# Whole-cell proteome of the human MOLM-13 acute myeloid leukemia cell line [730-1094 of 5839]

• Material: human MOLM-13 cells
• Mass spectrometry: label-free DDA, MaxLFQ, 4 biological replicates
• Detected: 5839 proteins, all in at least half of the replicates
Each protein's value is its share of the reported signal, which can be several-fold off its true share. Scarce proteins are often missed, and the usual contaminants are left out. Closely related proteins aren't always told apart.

Proteasome subunit alpha type-2 (PSMA2): 0.027%; 26S proteasome regulatory subunit 6A (PSMC3): 0.027%; Sister chromatid cohesion protein PDS5 homolog A (PDS5A): 0.027%; Small ribosomal subunit protein uS14 (RPS29): 0.027%; Host cell factor 1 (HCFC1): 0.027%; DNA repair protein RAD50 (RAD50): 0.027%; 5'-3' exoribonuclease 2 (XRN2): 0.027%; 14-3-3 protein eta (YWHAH): 0.027%; Regulator of chromosome condensation (RCC1): 0.027%; Farnesyl pyrophosphate synthase (FDPS): 0.027%.
Prolyl 4-hydroxylase subunit alpha-1 (P4HA1): 0.027%; Eukaryotic translation initiation factor 4H (EIF4H): 0.027%; Calpain-1 catalytic subunit (CAPN1): 0.027%; Adenosine 5'-monophosphoramidase HINT1 (HINT1): 0.027%; Small ribosomal subunit protein eS26 (RPS26/RPS26P11): 0.027%; Transmembrane emp24 domain-containing protein 10 (TMED10): 0.027%; 26S proteasome regulatory subunit 8 (PSMC5): 0.027%; Aflatoxin B1 aldehyde reductase member 2 (AKR7A2): 0.027%; ATP-dependent RNA helicase DDX18 (DDX18): 0.027%; Translocon-associated protein subunit delta (SSR4): 0.027%.
Small nuclear ribonucleoprotein G (SNRPG/SNRPGP15): 0.027%; Probable ATP-dependent RNA helicase DDX46 (DDX46): 0.027%; Alcohol dehydrogenase class-3 (ADH5): 0.027%; E3 UFM1-protein ligase 1 (UFL1): 0.027%; Microtubule-associated protein RP/EB family member 1 (MAPRE1): 0.026%; Long-chain-fatty-acid--CoA ligase 4 (ACSL4): 0.026%; RNA-binding protein 39 (RBM39): 0.026%; Tubulin-specific chaperone A (TBCA): 0.026%; Brefeldin A-inhibited guanine nucleotide-exchange protein 1 (ARFGEF1): 0.026%; Protein flightless-1 homolog (FLII): 0.026%.
Eukaryotic translation initiation factor 3 subunit M (EIF3M): 0.026%; SWI/SNF complex subunit SMARCC1 (SMARCC1): 0.026%; Septin-2 (SEPTIN2): 0.026%; Costars family protein ABRACL (ABRACL): 0.026%; ERO1-like protein alpha (ERO1A): 0.026%; Exosome complex exonuclease RRP44 (DIS3): 0.026%; Alkyldihydroxyacetonephosphate synthase, peroxisomal (AGPS): 0.026%; 26S proteasome non-ATPase regulatory subunit 6 (PSMD6): 0.026%; Scaffold attachment factor B2 (SAFB2): 0.026%; Tripartite motif-containing protein 16 (TRIM16): 0.026%.
Ras-related protein Rab-10 (RAB10): 0.026%; Cell division cycle and apoptosis regulator protein 1 (CCAR1): 0.026%; Superoxide dismutase [Mn], mitochondrial (SOD2): 0.026%; Pyridoxal phosphate homeostasis protein (PLPBP): 0.026%; Reticulon-4 (RTN4): 0.026%; Serine/threonine-protein kinase VRK1 (VRK1): 0.026%; Cleavage and polyadenylation specificity factor subunit 6 (CPSF6): 0.026%; Hexokinase-2 (HK2): 0.026%; Insulin-like growth factor 2 mRNA-binding protein 2 (IGF2BP2): 0.026%; Pinin (PNN): 0.025%.
DNA topoisomerase 2-alpha (TOP2A): 0.025%; Annexin A1 (ANXA1): 0.025%; Rho-related GTP-binding protein RhoG (RHOG): 0.025%; S-phase kinase-associated protein 1 (SKP1): 0.025%; Signal recognition particle subunit SRP68 (SRP68): 0.025%; Pyruvate dehydrogenase E1 component subunit alpha, somatic form, mitochondrial (PDHA1): 0.025%; Serine--tRNA ligase, mitochondrial (SARS2): 0.025%; Muscleblind-like protein 1 (MBNL1): 0.025%; Nuclear pore complex protein Nup155 (NUP155): 0.025%; NSFL1 cofactor p47 (NSFL1C): 0.025%.
Platelet-activating factor acetylhydrolase IB subunit alpha1 (PAFAH1B3): 0.025%; RNA transcription, translation and transport factor protein (RTRAF): 0.025%; Large ribosomal subunit protein P1 (RPLP1): 0.025%; Peptidyl-prolyl cis-trans isomerase FKBP1A (FKBP1A): 0.025%; Spermidine synthase (SRM): 0.025%; Ras-related protein Rab-14 (RAB14): 0.025%; Eukaryotic translation initiation factor 4E (EIF4E): 0.025%; Aminoacyl tRNA synthase complex-interacting multifunctional protein 2 (AIMP2): 0.025%; Eukaryotic translation initiation factor 4 gamma 2 (EIF4G2): 0.025%; Thymidylate kinase (DTYMK): 0.025%.
Condensin complex subunit 1 (NCAPD2): 0.025%; Translocation protein SEC63 homolog (SEC63): 0.025%; Acetyl-CoA carboxylase 1 (ACACA): 0.025%; Translin (TSN): 0.025%; 28S rRNA (cytosine(4447)-C(5))-methyltransferase (NOP2): 0.025%; 2-oxoglutarate dehydrogenase complex component E1 (OGDH): 0.025%; Basigin (BSG): 0.025%; Cytochrome c oxidase subunit 6B1 (COX6B1): 0.025%; Atlastin-3 (ATL3): 0.024%; Isoleucine--tRNA ligase, mitochondrial (IARS2): 0.024%.
Thioredoxin-related transmembrane protein 1 (TMX1): 0.024%; Glutaredoxin-3 (GLRX3): 0.024%; NEDD8-conjugating enzyme Ubc12 (UBE2M): 0.024%; Cleavage and polyadenylation specificity factor subunit 5 (NUDT21): 0.024%; DnaJ homolog subfamily A member 2 (DNAJA2): 0.024%; Protein-L-isoaspartate(D-aspartate) O-methyltransferase (PCMT1): 0.024%; Pleckstrin (PLEK): 0.024%; Protein PRRC2C (PRRC2C): 0.024%; Exportin-5 (XPO5): 0.024%; DnaJ homolog subfamily C member 8 (DNAJC8): 0.024%.
UTP--glucose-1-phosphate uridylyltransferase (UGP2): 0.024%; Cell division cycle 5-like protein (CDC5L): 0.024%; Exosome RNA helicase MTR4 (MTREX): 0.024%; Tripeptidyl-peptidase 1 (TPP1): 0.024%; Deoxynucleoside triphosphate triphosphohydrolase SAMHD1 (SAMHD1): 0.024%; Aminoacyl tRNA synthase complex-interacting multifunctional protein 1 (AIMP1): 0.024%; Midasin (MDN1): 0.024%; Proteasome subunit beta type-7 (PSMB7): 0.024%; Caprin-1 (CAPRIN1): 0.024%; Transcription elongation regulator 1 (TCERG1): 0.024%.
Cystatin-B (CSTB): 0.024%; Serine/threonine-protein phosphatase 2A catalytic subunit alpha isoform (PPP2CA): 0.024%; Protein phosphatase 1G (PPM1G): 0.023%; Beta-hexosaminidase subunit beta (HEXB): 0.023%; 26S proteasome non-ATPase regulatory subunit 12 (PSMD12): 0.023%; RNA-binding protein 25 (RBM25): 0.023%; Eukaryotic translation initiation factor 6 (EIF6): 0.023%; Early endosome antigen 1 (EEA1): 0.023%; RNA-binding protein 3 (RBM3): 0.023%; Thimet oligopeptidase (THOP1): 0.023%.
CIP29 protein (CIP29): 0.023%; Mitogen-activated protein kinase 1 (MAPK1): 0.023%; Cathepsin B (CTSB): 0.023%; EF-hand domain-containing protein D2 (EFHD2): 0.023%; Tyrosine-protein kinase Lyn (LYN): 0.023%; Methionine aminopeptidase 1 (METAP1): 0.023%; Acidic leucine-rich nuclear phosphoprotein 32 family member E (ANP32E): 0.023%; Apolipoprotein B receptor (APOBR): 0.023%; Signal recognition particle subunit SRP72 (SRP72): 0.023%; Pre-mRNA-processing factor 40 homolog A (PRPF40A): 0.023%.
Ubiquitin thioesterase OTUB1 (OTUB1): 0.023%; Formin-like protein 1 (FMNL1): 0.023%; Tricarboxylate transport protein, mitochondrial (SLC25A1): 0.023%; Mitochondrial import receptor subunit TOM70 (TOMM70): 0.022%; Very-long-chain 3-oxoacyl-CoA reductase (HSD17B12): 0.022%; NADH-cytochrome b5 reductase 3 (CYB5R3): 0.022%; Peptidyl-prolyl cis-trans isomerase FKBP3 (FKBP3): 0.022%; Probable ATP-dependent RNA helicase DDX6 (DDX6): 0.022%; Adapter SH3BGRL (SH3BGRL): 0.022%; Ubiquitin-like modifier-activating enzyme 6 (UBA6): 0.022%.
Dynamin-1-like protein (DNM1L): 0.022%; Succinyl-CoA:3-ketoacid coenzyme A transferase 1, mitochondrial (OXCT1): 0.022%; Ubiquitin carboxyl-terminal hydrolase 14 (USP14): 0.022%; Scaffold attachment factor B1 (SAFB): 0.022%; Histone deacetylase 1 (HDAC1): 0.022%; Cytochrome c oxidase subunit 6C (COX6C): 0.022%; Mitotic checkpoint protein BUB3 (BUB3): 0.022%; Serine/threonine-protein phosphatase 2A 55 kDa regulatory subunit B alpha isoform (PPP2R2A): 0.022%; Coronin-1C (CORO1C): 0.022%; Band 4.1-like protein 3 (EPB41L3): 0.022%.
Proteasome subunit alpha type-4 (PSMA4): 0.022%; Chloride intracellular channel protein 4 (CLIC4): 0.022%; CTP synthase 1 (CTPS1): 0.022%; Dihydrolipoyllysine-residue acetyltransferase component of pyruvate dehydrogenase complex, mitochondrial (DLAT): 0.022%; Transcription factor BTF3 (BTF3): 0.022%; RNA-binding protein 8A (RBM8A): 0.022%; Hypoxanthine-guanine phosphoribosyltransferase (HPRT1): 0.022%; Dynactin subunit 1 (DCTN1): 0.022%; Ribosomal protein eL42-like (RPL36AL): 0.022%; Protein canopy homolog 2 (CNPY2): 0.022%.
Protein transport protein Sec61 subunit alpha isoform 1 (SEC61A1): 0.022%; Proteasome adapter and scaffold protein ECM29 (ECPAS): 0.022%; Sorbitol dehydrogenase (SORD): 0.022%; Ribonucleoprotein PTB-binding 1 (RAVER1): 0.022%; Eukaryotic translation initiation factor 3 subunit H (EIF3H): 0.022%; Tumor protein D54 (TPD52L2): 0.021%; CCR4-NOT transcription complex subunit 1 (CNOT1): 0.021%; Acylamino-acid-releasing enzyme (APEH): 0.021%; Adenylosuccinate synthetase isozyme 2 (ADSS2): 0.021%; Adenylosuccinate lyase (ADSL): 0.021%.
Cytosolic non-specific dipeptidase (CNDP2): 0.021%; Clathrin interactor 1 (CLINT1): 0.021%; Persulfide dioxygenase ETHE1, mitochondrial (ETHE1): 0.021%; CUGBP Elav-like family member 2 (CELF2): 0.021%; Nuclear transport factor 2 (NUTF2): 0.021%; DnaJ homolog subfamily C member 7 (DNAJC7): 0.021%; 4-trimethylaminobutyraldehyde dehydrogenase (ALDH9A1): 0.021%; [F-actin]-monooxygenase MICAL1 (MICAL1): 0.021%; RRP12-like protein (RRP12): 0.021%; DAZ-associated protein 1 (DAZAP1): 0.021%.
Methionine adenosyltransferase 2 subunit beta (MAT2B): 0.021%; Mitochondrial inner membrane m-AAA protease component AFG3L2 (AFG3L2): 0.021%; Phosphatidylinositol 3,4,5-trisphosphate 5-phosphatase 1 (INPP5D): 0.021%; U2 snRNP-associated SURP motif-containing protein (U2SURP): 0.021%; Dolichyl-diphosphooligosaccharide--protein glycosyltransferase subunit STT3B (STT3B): 0.021%; DNA-binding protein SATB1 (SATB1): 0.021%; Sulfide:quinone oxidoreductase, mitochondrial (SQOR): 0.021%; SRA stem-loop-interacting RNA-binding protein, mitochondrial (SLIRP): 0.021%; SUMO-conjugating enzyme UBC9 (UBE2I): 0.021%; Single-stranded DNA-binding protein, mitochondrial (SSBP1): 0.021%.
Proteasome subunit beta type-2 (PSMB2): 0.021%; Mitochondrial proton/calcium exchanger protein (LETM1): 0.021%; N-acetylneuraminate-9-phosphate synthase (NANS): 0.021%; ADP/ATP translocase 2 (SLC25A5): 0.021%; GrpE protein homolog 1, mitochondrial (GRPEL1): 0.021%; Beta-adrenergic receptor kinase 1 (GRK2): 0.021%; Eukaryotic translation initiation factor 3 subunit K (EIF3K): 0.021%; Endoplasmic reticulum transmembrane helix translocase (ATP13A1): 0.021%; Tyrosine-protein kinase BAZ1B (BAZ1B): 0.021%; TATA-binding protein-associated factor 2N (TAF15): 0.021%.
Thioredoxin-like protein 1 (TXNL1): 0.021%; AH receptor-interacting protein (AIP): 0.02%; DNA-directed RNA polymerase II subunit RPB1 (POLR2A): 0.02%; Cathepsin G (CTSG): 0.02%; Lysosomal Pro-X carboxypeptidase (PRCP): 0.02%; SWI/SNF-related matrix-associated actin-dependent regulator of chromatin subfamily A member 4 (SMARCA4): 0.02%; Cytochrome b-c1 complex subunit 8 (UQCRQ): 0.02%; NPC intracellular cholesterol transporter 2 (NPC2): 0.02%; Enhancer of mRNA-decapping protein 4 (EDC4): 0.02%; Haloacid dehalogenase-like hydrolase domain-containing 5 (HDHD5): 0.02%.
Serine--tRNA ligase, cytoplasmic (SARS1): 0.02%; Galactokinase (GALK1): 0.02%; Mesencephalic astrocyte-derived neurotrophic factor (MANF): 0.02%; Symplekin (SYMPK): 0.02%; Aldehyde dehydrogenase family 16 member A1 (ALDH16A1): 0.02%; Proteasome subunit beta type-8 (PSMB8): 0.02%; Nuclear pore complex protein Nup133 (NUP133): 0.02%; Alpha-soluble NSF attachment protein (NAPA): 0.02%; Carnitine O-palmitoyltransferase 1, liver isoform (CPT1A): 0.02%; BH3-interacting domain death agonist (BID): 0.02%.
ATP synthase F(0) complex subunit g, mitochondrial (ATP5MG): 0.02%; HLA class I histocompatibility antigen, B alpha chain (HLA-B): 0.02%; Sideroflexin-3 (SFXN3): 0.02%; Inosine triphosphate pyrophosphatase (ITPA): 0.02%; Large ribosomal subunit protein eL36 (RPL36): 0.02%; Phenylalanine--tRNA ligase alpha subunit (FARSA): 0.02%; Thioredoxin domain-containing protein 17 (TXNDC17): 0.02%; Retinoblastoma-associated protein (RB1): 0.02%; Stomatin-like protein 2, mitochondrial (STOML2): 0.02%; U5 small nuclear ribonucleoprotein 40 kDa protein (SNRNP40): 0.02%.
RNA cytosine C(5)-methyltransferase NSUN2 (NSUN2): 0.02%; Very-long-chain enoyl-CoA reductase (TECR): 0.02%; Tubulin-folding cofactor B (TBCB): 0.02%; CapZ-interacting protein (RCSD1): 0.02%; Septin-6 (SEPTIN6): 0.02%; Polyribonucleotide nucleotidyltransferase 1, mitochondrial (PNPT1): 0.02%; Fermitin family homolog 3 (FERMT3): 0.02%; Ribonucleoside-diphosphate reductase large subunit (RRM1): 0.02%; Mitochondrial import receptor subunit TOM40 homolog (TOMM40): 0.02%; Dynamin-like GTPase OPA1, mitochondrial (OPA1): 0.02%.
Succinate--CoA ligase [ADP/GDP-forming] subunit alpha, mitochondrial (SUCLG1): 0.02%; Uridine 5'-monophosphate synthase (UMPS): 0.02%; Cell growth-regulating nucleolar protein (LYAR): 0.02%; F-actin-capping protein subunit alpha-2 (CAPZA2): 0.02%; Nuclear pore complex protein Nup153 (NUP153): 0.019%; Histone H3.3 (H3-3A): 0.019%; Adipocyte plasma membrane-associated protein (APMAP): 0.019%; Xaa-Pro aminopeptidase 1 (XPNPEP1): 0.019%; BolA-like protein 2 (BOLA2): 0.019%; Transcription factor A, mitochondrial (TFAM): 0.019%.
Rap1 GTPase-GDP dissociation stimulator 1 (RAP1GDS1): 0.019%; MAP kinase-activating death domain protein (MADD): 0.019%; Ribonucleases P/MRP protein subunit POP1 (POP1): 0.019%; Na(+)/H(+) exchange regulatory cofactor NHE-RF1 (NHERF1): 0.019%; Importin subunit alpha-4 (KPNA3): 0.019%; Dihydrolipoyllysine-residue succinyltransferase component of 2-oxoglutarate dehydrogenase complex, mitochondrial (DLST): 0.019%; Eukaryotic translation initiation factor 5 (EIF5): 0.019%; Cytoplasmic FMR1-interacting protein 1 (CYFIP1): 0.019%; Serine/threonine-protein kinase 10 (STK10): 0.019%; Nucleosome assembly protein 1-like 4 (NAP1L4): 0.019%.
Ras-related protein Rab-5C (RAB5C): 0.019%; TAR DNA-binding protein 43 (TARDBP): 0.019%; CD44 antigen (CD44): 0.019%; Eukaryotic translation initiation factor 1 (EIF1): 0.019%; Beta-hexosaminidase subunit alpha (HEXA): 0.019%; Histidine--tRNA ligase, cytoplasmic (HARS1): 0.019%; Mitochondrial-processing peptidase subunit alpha (PMPCA): 0.019%; E3 ubiquitin-protein ligase MYCBP2 (MYCBP2): 0.019%; Galectin-9 (LGALS9): 0.019%; NAD-dependent malic enzyme, mitochondrial (ME2): 0.019%.
Platelet endothelial cell adhesion molecule (PECAM1): 0.019%; Engulfment and cell motility protein 1 (ELMO1): 0.019%; Small COPII coat GTPase SAR1A (SAR1A): 0.019%; Serine/threonine-protein phosphatase PGAM5, mitochondrial (PGAM5): 0.019%; Double-strand break repair protein MRE11 (MRE11): 0.019%; 28 kDa heat- and acid-stable phosphoprotein (PDAP1): 0.019%; Mitochondrial dicarboxylate carrier (B4DLN1): 0.019%; Phosphoglucomutase-1 (PGM1): 0.019%; Cysteine and histidine-rich domain-containing protein 1 (CHORDC1): 0.019%; Cytoskeleton-associated protein 5 (CKAP5): 0.019%.
NADH dehydrogenase [ubiquinone] flavoprotein 1, mitochondrial (NDUFV1): 0.019%; SUN domain-containing protein 2 (SUN2): 0.019%; Exosome complex component 10 (EXOSC10): 0.019%; BAG family molecular chaperone regulator 2 (BAG2): 0.019%; Inositol monophosphatase 1 (IMPA1): 0.019%; Annexin A7 (ANXA7): 0.019%; Sideroflexin-1 (SFXN1): 0.019%; Protein-tyrosine kinase 2-beta (PTK2B): 0.019%; Pyruvate dehydrogenase E1 component subunit beta, mitochondrial (PDHB): 0.019%; Glutathione S-transferase kappa 1 (GSTK1): 0.019%.
Presequence protease, mitochondrial (PITRM1): 0.019%; Nuclear pore complex protein Nup214 (NUP214): 0.019%; Cytochrome b5 type B (CYB5B): 0.019%; Histone H2A type 2-B (H2AC21): 0.018%; Phosphoenolpyruvate carboxykinase [GTP], mitochondrial (PCK2): 0.018%; Carboxypeptidase D (CPD): 0.018%; Nicotinamide phosphoribosyltransferase (NAMPT): 0.018%; Procollagen-lysine,2-oxoglutarate 5-dioxygenase 1 (PLOD1): 0.018%; Nucleolar transcription factor 1 (UBTF): 0.018%; Dysferlin (DYSF): 0.018%.
Glutamate-rich WD repeat-containing protein 1 (GRWD1): 0.018%; Glycogen phosphorylase, brain form (PYGB): 0.018%; Vacuolar protein sorting-associated protein 29 (VPS29): 0.018%; Constitutive coactivator of PPAR-gamma-like protein 1 (FAM120A): 0.018%; Ubiquitin-associated protein 2-like (UBAP2L): 0.018%; Histone H1.3 (H1-3): 0.018%; DnaJ homolog subfamily B member 1 (DNAJB1): 0.018%; Cytochrome b-c1 complex subunit 7 (UQCRB): 0.018%; THO complex subunit 2 (THOC2): 0.018%; Transmembrane protein 43 (TMEM43): 0.018%.
17S U2 SnRNP complex component HTATSF1 (HTATSF1): 0.018%; Serine/threonine-protein phosphatase 6 regulatory subunit 1 (PPP6R1): 0.018%; AP-2 complex subunit beta (AP2B1): 0.018%; Serine/threonine-protein phosphatase 5 (PPP5C): 0.018%; Succinate--CoA ligase [ADP-forming] subunit beta, mitochondrial (SUCLA2): 0.018%; COMM domain-containing protein 2 (COMMD2): 0.018%; Programmed cell death protein 5 (PDCD5): 0.018%; Protein SON (SON): 0.018%; Long-chain-fatty-acid--CoA ligase 1 (ACSL1): 0.018%; Transcription elongation factor SPT5 (SUPT5H): 0.018%.
Vacuolar protein sorting-associated protein 4B (VPS4B): 0.018%; FAST kinase domain-containing protein 4 (TBRG4): 0.018%; Small nuclear ribonucleoprotein Sm D3 (SNRPD3): 0.018%; Synaptic vesicle membrane protein VAT-1 homolog (VAT1): 0.018%; Tubulin beta-8 chain (TUBB8/TUBB8B): 0.018%; BUB3-interacting and GLEBS motif-containing protein ZNF207 (ZNF207): 0.018%; Signal transducer and activator of transcription 1-alpha/beta (STAT1): 0.018%; Annexin A4 (ANXA4): 0.018%; Bridging integrator 2 (BIN2): 0.018%; UMP-CMP kinase (CMPK1): 0.018%.
Replication protein A 32 kDa subunit (RPA2): 0.018%; ATP synthase F(1) complex subunit delta, mitochondrial (ATP5F1D): 0.018%; Small ribosomal subunit protein eS24 (RPS24): 0.018%; Cytochrome c oxidase subunit NDUFA4 (NDUFA4): 0.018%; Sodium/potassium-transporting ATPase subunit beta-3 (ATP1B3): 0.018%; U4/U6.U5 tri-snRNP-associated protein 1 (SART1): 0.018%; Proteasome activator complex subunit 3 (PSME3): 0.017%; Nuclear pore complex protein Nup50 (NUP50): 0.017%; Exportin-7 (XPO7): 0.017%; Tubulin beta-6 chain (TUBB6): 0.017%.
Cullin-4A (CUL4A): 0.017%; Eukaryotic peptide chain release factor subunit 1 (ETF1): 0.017%; Sorting nexin-2 (SNX2): 0.017%; Splicing factor 1 (SF1): 0.017%; Chromobox protein homolog 5 (CBX5): 0.017%; Xaa-Arg dipeptidase (PM20D2): 0.017%; Ubiquitin carboxyl-terminal hydrolase isozyme L3 (UCHL3): 0.017%; Cyclin-dependent kinase 6 (CDK6): 0.017%; Clustered mitochondria protein homolog (CLUH): 0.017%; Integrin beta-1 (ITGB1): 0.017%.
Protein S100-A6 (S100A6): 0.017%; ATPase family AAA domain-containing protein 2 (ATAD2): 0.017%; NADH dehydrogenase [ubiquinone] iron-sulfur protein 2, mitochondrial (NDUFS2): 0.017%; Tyrosine-protein kinase SYK (SYK): 0.017%; Pericentriolar material 1 protein (PCM1): 0.017%; Protein canopy homolog 3 (CNPY3): 0.017%; Intermembrane lipid transfer protein VPS13C (VPS13C): 0.017%; Lymphocyte-specific protein 1 (LSP1): 0.017%; Glutathione synthetase (GSS): 0.017%; Mitochondrial carrier homolog 2 (MTCH2): 0.017%.
Protein scribble homolog (SCRIB): 0.017%; DNA polymerase delta catalytic subunit (POLD1): 0.017%; Calpain small subunit 1 (CAPNS1): 0.017%; Cysteine--tRNA ligase, cytoplasmic (CARS1): 0.017%; Huntingtin-interacting protein 1 (HIP1): 0.017%; Fumarylacetoacetase (FAH): 0.017%; Coatomer subunit epsilon (COPE): 0.017%; Ethylmalonyl-CoA decarboxylase (ECHDC1): 0.017%; Bleomycin hydrolase (BLMH): 0.017%; Intercellular adhesion molecule 3 (ICAM3): 0.017%.
CLIP-associating protein 2 (CLASP2): 0.017%; U2 small nuclear ribonucleoprotein A' (SNRPA1): 0.017%; Mediator of DNA damage checkpoint protein 1 (MDC1): 0.017%; Neutrophil cytosol factor 1 (NCF1/NCF1B/NCF1C): 0.017%; Stimulator of interferon genes protein (STING1): 0.017%.